**Regulator of chromosome condensation 2 (RCC2) in Equus caballus**

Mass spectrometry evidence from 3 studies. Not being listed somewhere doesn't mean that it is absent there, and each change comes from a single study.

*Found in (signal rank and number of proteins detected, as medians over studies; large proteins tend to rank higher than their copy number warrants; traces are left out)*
* myofibroblasts [no. 1000 of 3200 (1 study)]
* endometrium [no. 880 of 2000 (1 study)]
* common digital extensor tendon [no. 2600 of 3800 (1 study)]
* superficial digital flexor tendon [no. 2800 of 4600 (1 study)]